## Chlorocebus sabaeus NDUFS7 NADH:ubiquinone oxidoreductase core subunit S7 [A0A0D9RI96]

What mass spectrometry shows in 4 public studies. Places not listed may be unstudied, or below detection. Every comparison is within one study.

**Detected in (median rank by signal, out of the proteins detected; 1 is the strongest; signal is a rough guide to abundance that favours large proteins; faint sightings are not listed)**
COS-7 cells	#2200 of 7900 (1 study)
Vero E6 cells	#2200 of 5100 (2 studies, 2100 to 2300)
Vero E6 cells (Chlorocebus sabaeus with Severe acute respiratory syndrome coronavirus 2)	#2300 of 5300 (2 studies)